Cricetulus griseus I79_017834, 3-hydroxyacyl-CoA dehydrogenase [G3I334]

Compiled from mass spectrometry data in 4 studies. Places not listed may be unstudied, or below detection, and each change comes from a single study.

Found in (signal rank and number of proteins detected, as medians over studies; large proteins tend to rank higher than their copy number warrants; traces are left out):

- CHO-K1GS cells | no. 840 of 4700 (1 study)
- CHO-K1 cells | no. 960 of 4400 (3 studies, 840 to 960)

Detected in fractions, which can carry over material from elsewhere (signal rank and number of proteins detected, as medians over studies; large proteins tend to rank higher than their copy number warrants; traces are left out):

- CHO cells, subcellular fractions pooled | no. 1100 of 4600 (1 study)